## Bos taurus DDX21, Nucleolar RNA helicase 2 [A4FV23]

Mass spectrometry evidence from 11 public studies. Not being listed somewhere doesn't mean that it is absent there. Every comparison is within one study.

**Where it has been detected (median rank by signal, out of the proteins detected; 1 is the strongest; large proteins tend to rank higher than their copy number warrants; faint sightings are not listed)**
- MDBK cells (Bos taurus with Caprine alphaherpesvirus 1)  no. 97 of 3100 (1 study)
- MDBK cells  no. 120 of 3100 (1 study)
- blastocyst  no. 160 of 2200 (2 studies, 98 to 220)
- myoblasts  no. 480 of 4800 (1 study)
- granulosa cells  no. 470 of 4100 (1 study)
- rumen epithelium  no. 770 of 3000 (1 study)
- testis  no. 1300 of 4400 (1 study)
- endometrial epithelial cells  no. 1100 of 1700 (1 study)
- arcuate nucleus  no. 1900 of 4300 (1 study)
- anterior pituitary  no. 2500 of 3800 (1 study)

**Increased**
- pools of 4 in vivo-developed embryos from Holstein donor cows | blastocyst vs 8-12 cell stage | quantified only in blastocyst (n=4)

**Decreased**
- primary bovine myoblast lines derived from skeletal muscle and expanded in culture | conventional differentiation medium vs undifferentiated myoblasts in myoblast medium | 2.6-fold (n=2)